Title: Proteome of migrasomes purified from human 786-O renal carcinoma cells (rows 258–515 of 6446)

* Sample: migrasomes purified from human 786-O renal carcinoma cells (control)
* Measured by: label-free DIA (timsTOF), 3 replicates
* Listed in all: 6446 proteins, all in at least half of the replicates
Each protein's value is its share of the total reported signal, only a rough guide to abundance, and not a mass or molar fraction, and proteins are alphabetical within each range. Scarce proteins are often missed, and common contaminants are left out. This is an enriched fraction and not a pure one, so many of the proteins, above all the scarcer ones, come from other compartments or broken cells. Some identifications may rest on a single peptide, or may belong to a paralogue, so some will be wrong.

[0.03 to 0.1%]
* ACLY (ATP-citrate synthase)
* ACOT13 (Acyl-coenzyme A thioesterase 13)
* ACOT9 (Acyl-coenzyme A thioesterase 9, mitochondrial)
* ACSL3 (Fatty acid CoA ligase Acsl3)
* ADAM10 (Disintegrin and metalloproteinase domain-containing protein 10)
* ADGRE5 (Adhesion G protein-coupled receptor E5)
* ADSL (Adenylosuccinate lyase)
* AGPS (Alkyldihydroxyacetonephosphate synthase, peroxisomal)
* ALDH1B1 (Aldehyde dehydrogenase X, mitochondrial)
* ALG1 (Chitobiosyldiphosphodolichol beta-mannosyltransferase)
* ANXA11 (Annexin A11)
* AP2B1 (AP-2 complex subunit beta)
* ARF6 (ADP-ribosylation factor 6)
* ARL1 (ADP-ribosylation factor-like protein 1)
* ARL8B (ADP-ribosylation factor-like protein 8B)
* ARPC2 (Actin-related protein 2/3 complex subunit 2)
* ASPH (Aspartyl/asparaginyl beta-hydroxylase)
* ATP2B1 (Plasma membrane calcium-transporting ATPase 1)
* ATP5PF (ATP synthase peripheral stalk subunit F6, mitochondrial)
* BANF1 (Barrier-to-autointegration factor)
* CALM1/CALM2/CALM3 (Calmodulin-1)
* CAP1 (Adenylyl cyclase-associated protein 1)
* CAPZA1 (F-actin-capping protein subunit alpha-1)
* CAPZA2 (F-actin-capping protein subunit alpha-2)
* CAPZB (F-actin-capping protein subunit beta)
* CAT (Catalase)
* CBR1 (Carbonyl reductase [NADPH] 1)
* CCDC57 (Coiled-coil domain-containing protein 57)
* CCT2 (T-complex protein 1 subunit beta)
* CCT5 (T-complex protein 1 subunit epsilon)
* CCT6A (T-complex protein 1 subunit zeta)
* CCT7 (T-complex protein 1 subunit eta)
* CCT8 (T-complex protein 1 subunit theta)
* CD151 (CD151 antigen)
* CD58 (Lymphocyte function-associated antigen 3)
* CDCP1 (CUB domain-containing protein 1)
* CISD2 (CDGSH iron-sulfur domain-containing protein 2)
* CKAP4 (Cytoskeleton-associated protein 4)
* CLPTM1L (Lipid scramblase CLPTM1L)
* CNDP2 (Cytosolic non-specific dipeptidase)
* COA4 (Cytochrome c oxidase assembly factor 4 homolog, mitochondrial)
* COLGALT1 (Procollagen galactosyltransferase 1)
* COPB1 (Coatomer subunit beta)
* CORO1C (Coronin-1C)
* COX6C (Cytochrome c oxidase subunit 6C)
* CRYZ (Quinone oxidoreductase)
* CSNK2A1 (Casein kinase II subunit alpha)
* CTNNA2 (Catenin alpha-2)
* CTNNB1 (Catenin beta-1)
* CTNND1 (Catenin delta-1)
* CYB5R3 (NADH-cytochrome b5 reductase 3)
* CYC1 (Cytochrome c1, heme protein, mitochondrial)
* CYFIP1 (Cytoplasmic FMR1-interacting protein 1)
* DDAH1 (N(G),N(G)-dimethylarginine dimethylaminohydrolase 1)
* DDX3X (ATP-dependent RNA helicase DDX3X)
* DNAJC5 (DnaJ homolog subfamily C member 5)
* DYNLRB1 (Dynein light chain roadblock-type 1)
* ECE1 (Endothelin-converting enzyme 1)
* ECH1 (Delta(3,5)-Delta(2,4)-dienoyl-CoA isomerase, mitochondrial)
* EEF1G (Elongation factor 1-gamma)
* EFHD2 (EF-hand domain-containing protein D2)
* EIF2S1 (Eukaryotic translation initiation factor 2 subunit 1)
* EIF4A1 (Eukaryotic initiation factor 4A-I)
* EIF5A (Eukaryotic translation initiation factor 5A-1)
* EMC1 (ER membrane protein complex subunit 1)
* ERLIN1 (Erlin-1)
* ERO1A (ERO1-like protein alpha)
* FH (Fumarate hydratase, mitochondrial)
* FKBP10 (Peptidyl-prolyl cis-trans isomerase FKBP10)
* FLNC (Filamin-C)
* GDI2 (Rab GDP dissociation inhibitor beta)
* GFM1 (Elongation factor G, mitochondrial)
* GNB1 (Guanine nucleotide-binding protein G(I)/G(S)/G(T) subunit beta-1)
* GNB2 (Guanine nucleotide-binding protein G(I)/G(S)/G(T) subunit beta-2)
* GOLM1 (Golgi membrane protein 1)
* GPI (Glucose-6-phosphate isomerase)
* GSN (Gelsolin)
* H2AC21 (Histone H2A type 2-B)
* H2AZ1/H2AZ2 (Histone H2A.Z)
* HACD3 (Very-long-chain (3R)-3-hydroxyacyl-CoA dehydratase 3)
* HADH (Hydroxyacyl-coenzyme A dehydrogenase, mitochondrial)
* HEBP1 (Heme-binding protein 1)
* HLA-B (HLA class I histocompatibility antigen, B alpha chain)
* HLA-C (HLA class I histocompatibility antigen, C alpha chain)
* HNRNPA2B1 (Heterogeneous nuclear ribonucleoproteins A2/B1)
* HNRNPF (Heterogeneous nuclear ribonucleoprotein F)
* HNRNPK (Heterogeneous nuclear ribonucleoprotein K)
* HSD17B4 (Peroxisomal multifunctional enzyme type 2)
* HSDL2 (Hydroxysteroid dehydrogenase-like protein 2)
* HSPA4 (Heat shock 70 kDa protein 4)
* HSPB1 (Heat shock protein beta-1)
* HYOU1 (Hypoxia up-regulated protein 1)
* ICAM1 (Intercellular adhesion molecule 1)
* IDH3B (Isocitrate dehydrogenase [NAD] subunit beta, mitochondrial)
* IGF2R (Cation-independent mannose-6-phosphate receptor)
* IKBIP (Inhibitor of nuclear factor kappa-B kinase-interacting protein)
* ILK (Scaffold protein ILK)
* ILVBL (2-hydroxyacyl-CoA lyase 2)
* IPO7 (Importin-7)
* ITGA3 (Integrin alpha-3)
* LAMB1 (Laminin subunit beta-1)
* LAMC1 (Laminin subunit gamma-1)
* LAMP1 (Lysosome-associated membrane glycoprotein 1)
* LAP3 (Cytosol aminopeptidase)
* LDHB (L-lactate dehydrogenase B chain)
* LIN7C (Protein lin-7 homolog C)
* LMAN1 (Protein ERGIC-53)
* LMNA (Prelamin-A/C)
* LMNB1 (Lamin-B1)
* LONP1 (Lon protease homolog, mitochondrial)
* LRRN4 (Leucine-rich repeat neuronal protein 4)
* LSR (Lipolysis-stimulated lipoprotein receptor)
* MAPRE1 (Microtubule-associated protein RP/EB family member 1)
* MARCKS (Myristoylated alanine-rich C-kinase substrate)
* MATR3 (Matrin-3)
* MCAM (Cell surface glycoprotein MUC18)
* MESD (LRP chaperone MESD)
* MLEC (Malectin)
* MRPL49 (Large ribosomal subunit protein mL49)
* MRPS18B (Small ribosomal subunit protein mS40)
* MRPS22 (Small ribosomal subunit protein mS22)
* MT-ND4 (NADH-ubiquinone oxidoreductase chain 4)
* MTAP (S-methyl-5'-thioadenosine phosphorylase)
* MYADM (Myeloid-associated differentiation marker)
* MYDGF (Myeloid-derived growth factor)
* MYO1C (Unconventional myosin-Ic)
* MYOF (Myoferlin)
* NAP1L1 (Nucleosome assembly protein 1-like 1)
* NCLN (BOS complex subunit NCLN)
* NDUFA5 (NADH dehydrogenase [ubiquinone] 1 alpha subcomplex subunit 5)
* NDUFAB1 (Acyl carrier protein, mitochondrial)
* NDUFB5 (NADH dehydrogenase [ubiquinone] 1 beta subcomplex subunit 5, mitochondrial)
* NDUFB9 (NADH dehydrogenase [ubiquinone] 1 beta subcomplex subunit 9)
* NDUFS1 (NADH-ubiquinone oxidoreductase 75 kDa subunit, mitochondrial)
* NDUFS5 (NADH dehydrogenase [ubiquinone] iron-sulfur protein 5)
* NEDD8 (Ubiquitin-like protein NEDD8)
* NHERF1 (Na(+)/H(+) exchange regulatory cofactor NHE-RF1)
* NOMO1 (BOS complex subunit NOMO1)
* NPC1 (NPC intracellular cholesterol transporter 1)
* NUCB1 (Nucleobindin-1)
* NUCB2 (Nucleobindin-2)
* OAT (Ornithine aminotransferase, mitochondrial)
* OCC1 (Overexpressed in colon carcinoma 1 protein)
* OGDH (2-oxoglutarate dehydrogenase complex component E1)
* OPA1 (Dynamin-like GTPase OPA1, mitochondrial)
* P3H1 (Prolyl 3-hydroxylase 1)
* PAH (Phenylalanine-4-hydroxylase)
* PARK7 (Parkinson disease protein 7)
* PCBP2 (Poly(rC)-binding protein 2)
* PDHA1 (Pyruvate dehydrogenase E1 component subunit alpha, somatic form, mitochondrial)
* PGRMC2 (Membrane-associated progesterone receptor component 2)
* PHYHIP (Phytanoyl-CoA hydroxylase-interacting protein)
* PIGT (GPI-anchor transamidase component PIGT)
* PLEC (Plectin)
* PLS3 (Plastin-3)
* PLXNB2 (Plexin-B2)
* PMPCA (Mitochondrial-processing peptidase subunit alpha)
* PNP (Purine nucleoside phosphorylase)
* PNPT1 (Polyribonucleotide nucleotidyltransferase 1, mitochondrial)
* POTEI (POTE ankyrin domain family member I)
* PPIF (Peptidyl-prolyl cis-trans isomerase F, mitochondrial)
* PPP1CA (Serine/threonine-protein phosphatase PP1-alpha catalytic subunit)
* PPP2R1A (Serine/threonine-protein phosphatase 2A 65 kDa regulatory subunit A alpha isoform)
* PRDX2 (Peroxiredoxin-2)
* PRDX4 (Peroxiredoxin-4)
* PSMB2 (Proteasome subunit beta type-2)
* PSMD13 (26S proteasome non-ATPase regulatory subunit 13)
* PTBP1 (Polypyrimidine tract-binding protein 1)
* PTGFRN (Prostaglandin F2 receptor negative regulator)
* PTK2 (Focal adhesion kinase 1)
* PTTG1IP (Pituitary tumor-transforming gene 1 protein-interacting protein)
* PYCR1 (Pyrroline-5-carboxylate reductase 1, mitochondrial)
* RAB11B (Ras-related protein Rab-11B)
* RAB14 (Ras-related protein Rab-14)
* RAB1B (Ras-related protein Rab-1B)
* RAC1 (Ras-related C3 botulinum toxin substrate 1)
* RACK1 (Small ribosomal subunit protein RACK1)
* RDX (Radixin)
* RER1 (Protein RER1)
* RNH1 (Ribonuclease inhibitor)
* RPL10 (Large ribosomal subunit protein uL16)
* RPL10A (Large ribosomal subunit protein uL1)
* RPL11 (Large ribosomal subunit protein uL5)
* RPL15 (Large ribosomal subunit protein eL15)
* RPL17 (Large ribosomal subunit protein uL22)
* RPL23 (Large ribosomal subunit protein uL14)
* RPL26 (Large ribosomal subunit protein uL24)
* RPL27 (Large ribosomal subunit protein eL27)
* RPL35A (Large ribosomal subunit protein eL33)
* RPL4 (Large ribosomal subunit protein uL4)
* RPL6 (Large ribosomal subunit protein eL6)
* RPL7A (Large ribosomal subunit protein eL8)
* RPL9 (Large ribosomal subunit protein uL6)
* RPLP0 (Large ribosomal subunit protein uL10)
* RPLP2 (Large ribosomal subunit protein P2)
* RPS11 (Small ribosomal subunit protein uS17)
* RPS13 (Small ribosomal subunit protein uS15)
* RPS14 (Small ribosomal subunit protein uS11)
* RPS15 (Small ribosomal subunit protein uS19)
* RPS16 (Small ribosomal subunit protein uS9)
* RPS18 (Small ribosomal subunit protein uS13)
* RPS20 (Small ribosomal subunit protein uS10)
* RPS21 (Small ribosomal subunit protein eS21)
* RPS25 (Small ribosomal subunit protein eS25)
* RPS27 (Small ribosomal subunit protein eS27)
* RPS27A (Ubiquitin-ribosomal protein eS31 fusion protein)
* RPS4X (Small ribosomal subunit protein eS4, X isoform)
* RPS7 (Small ribosomal subunit protein eS7)
* RPS9 (Small ribosomal subunit protein uS4)
* RPSA (Small ribosomal subunit protein uS2)
* RRAS2 (Ras-related protein R-Ras2)
* S100A13 (Protein S100-A13)
* S100A2 (Protein S100-A2)
* SCP2 (Sterol carrier protein 2)
* SDF4 (45 kDa calcium-binding protein)
* SDHA (Succinate dehydrogenase [ubiquinone] flavoprotein subunit, mitochondrial)
* SEC11A (Signal peptidase complex catalytic subunit SEC11A)
* SHMT2 (Serine hydroxymethyltransferase, mitochondrial)
* SLC25A24 (Mitochondrial adenyl nucleotide antiporter SLC25A24)
* SLC25A3 (Solute carrier family 25 member 3)
* SLC25A6 (ADP/ATP translocase 3)
* SLC4A7 (Sodium bicarbonate cotransporter 3)
* SOD2 (Superoxide dismutase [Mn], mitochondrial)
* SPCS1 (Signal peptidase complex subunit 1)
* SPCS2 (Signal peptidase complex subunit 2)
* SPTBN1 (Spectrin beta chain, non-erythrocytic 1)
* SSBP1 (Single-stranded DNA-binding protein, mitochondrial)
* STMP1 (Short transmembrane mitochondrial protein 1)
* STT3A (Dolichyl-diphosphooligosaccharide--protein glycosyltransferase subunit STT3A)
* SUN2 (SUN domain-containing protein 2)
* SURF4 (Surfeit locus protein 4)
* TBRG4 (FAST kinase domain-containing protein 4)
* TCP1 (T-complex protein 1 subunit alpha)
* TFRC (Transferrin receptor protein 1)
* TIMM23 (Mitochondrial import inner membrane translocase subunit Tim23)
* TIMM44 (Mitochondrial import inner membrane translocase subunit TIM44)
* TIMM9 (Mitochondrial import inner membrane translocase subunit Tim9)
* TLN1 (Talin-1)
* TMED10 (Transmembrane emp24 domain-containing protein 10)
* TMED2 (Transmembrane emp24 domain-containing protein 2)
* TMED9 (Transmembrane emp24 domain-containing protein 9)
* TMEM165 (Putative divalent cation/proton antiporter TMEM165)
* TMX1 (Thioredoxin-related transmembrane protein 1)
* TPM3 (Tropomyosin alpha-3 chain)
* TST (Thiosulfate sulfurtransferase)
* TWF2 (Twinfilin-2)
* TXNDC17 (Thioredoxin domain-containing protein 17)
* UBE2N (Ubiquitin-conjugating enzyme E2 N)
* UGT1A6 (UDP-glucuronosyltransferase 1A6)
* UQCRB (Cytochrome b-c1 complex subunit 7)
* VASP (Vasodilator-stimulated phosphoprotein)
* VCP (Transitional endoplasmic reticulum ATPase)
* VPS4B (Vacuolar protein sorting-associated protein 4B)
* WFS1 (Wolframin)
* XRCC6 (X-ray repair cross-complementing protein 6)
* YWHAB (14-3-3 protein beta/alpha)
* YWHAH (14-3-3 protein eta)
* ZC3HAV1 (Zinc finger CCCH-type antiviral protein 1)